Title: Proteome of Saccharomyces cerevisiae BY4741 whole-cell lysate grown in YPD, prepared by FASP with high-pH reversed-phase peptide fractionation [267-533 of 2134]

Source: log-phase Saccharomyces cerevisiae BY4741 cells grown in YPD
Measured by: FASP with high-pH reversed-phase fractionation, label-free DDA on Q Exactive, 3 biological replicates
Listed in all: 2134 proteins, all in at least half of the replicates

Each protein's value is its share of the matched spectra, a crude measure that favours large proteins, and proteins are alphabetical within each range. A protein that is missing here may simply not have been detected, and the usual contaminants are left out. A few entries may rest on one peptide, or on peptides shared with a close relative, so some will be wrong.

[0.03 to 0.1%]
ACS2
ADE16
ADE4
AIM17
AIM9
ALD3
ANB1
APA1
ARF1
ARF2
ARG4
ARO2
ARO3
ARO4
ARP2
ARP3
ATP16
ATP5
ATP7
BAT1
BAT2
BCY1
BGL2
BNA5
CAR2
CBR1
CCT4
CCT5
CCT7
CCT8
CDC3
CDC33
CDC60
CIT2
CMK2
CPR3
CRP1
CUB1
CYT1
DBP2
DBP5
DCS1
DED81
DHH1
DLD1
DNM1
DPM1
DPS1
ECM33
EFB1
EGD1
EHT1
EIS1
ENT3
ERV25
FAA1
FAS1
FAS2
FPR1
FRD1
FUM1
FUR1
GCN20
GCS1
GDI1
GET3
GLO2
GOR1
GPD2
GPH1
GRE2
GSP1
GTT1
GUK1
HCR1
HEF3
HEK2
HEM2
HHF1
HIS1
HIS4
HIS7
HMF1
HOM2
HOM3
HRI1
HSP10
HSP42
HYR1
IDP2
ILV1
ILV2
KGD1
KGD2
LAP3
LEU4
LEU9
LHP1
LYS12
LYS20
LYS21
LYS9
MAE1
MAP1
MCK1
MCR1
MDH2
MES1
MLS1
MPM1
MRP8
MSC1
MVD1
NCL1
NEW1
NIF3
NIP1
NPT1
NUG1
OM45
PAA1
PAN1
PDR16
PDX3
PGM1
PHB1
POB3
PRB1
PRC1
PRE5
PRE9
PRO2
PRO3
PRT1
PRX1
PSE1
PUP2
PYP1
QCR7
QRI1
RAS2
RDL1
RHO1
RIB3
RIM1
RPC40
RPG1
RPL11A
RPL13A
RPL16A
RPL16B
RPL20A
RPL22A
RPL25
RPL26A
RPL26B
RPL28
RPL3
RPL31A
RPL31B
RPL36A
RPL7A
RPL9A
RPN8
RPN9
RPS13
RPS2
RPS20
RPS25A
RPS27B
RPS7B
RPS9A
RPS9B
RPT1
RPT2
RPT3
RPT4
RPT6
RTC3
RVB1
RVB2
RVS161
SAH1
SAM2
SCL1
SDH2
SEC13
SEC14
SEC17
SEC21
SEC63
SHB17
SHP1
SNU13
SOD2
SPN1
SRO9
SRP1
SRV2
SUI2
SUI3
SUP45
TCP1
TEF4
TFS1
THI3
THS1
TIF34
TIF4631
TIF5
TMA19
TPD3
TPS2
TRP5
TRX1
TRX2
TUB3
TUF1
TWF1
TY1A-DR2
TY1B-BL
TY1B-MR1
UBA1
UBP3
UBP6
UGA1
URA2
URA4
URA5
URA6
VAS1
VMA6
VMA8
VPS74
WRS1
YBR084C-A, RPL19A, Ribosomal 60S subunit protein L19A
YCK2
YER102W, RPS8B, Protein component of the small (40S) ribosomal subunit
YFR006W
YGP1
YHR020W
YKT6
YLR179C
YMR143W, RPS16A, Protein component of the small (40S) ribosomal subunit
YMR315W
YNL208W
YNL247W
YPL225W
YPR1
YPT52
YRA1
YRB1
ZWF1

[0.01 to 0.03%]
ALT1
DCS2
ERG9
GET4
ICL1
NOP2
PFK2
PUB1
PUT2
RAP1
RPN10
RPP2B
SCS2
YMR099C